rplT – Large ribosomal subunit protein bL20, Proteus mirabilis

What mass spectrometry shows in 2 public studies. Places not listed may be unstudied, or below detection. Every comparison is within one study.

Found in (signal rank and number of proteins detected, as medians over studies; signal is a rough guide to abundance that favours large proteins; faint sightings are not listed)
- cultured cells; #170 of 1700 (1 study)
- biofilm (Proteus mirabilis with Escherichia coli); #330 of 5300 (1 study)
- biofilm (Proteus mirabilis with Escherichia coli with Enterococcus faecalis); #360 of 5700 (1 study)
- biofilm (Proteus mirabilis with Enterococcus faecalis); #370 of 5000 (1 study)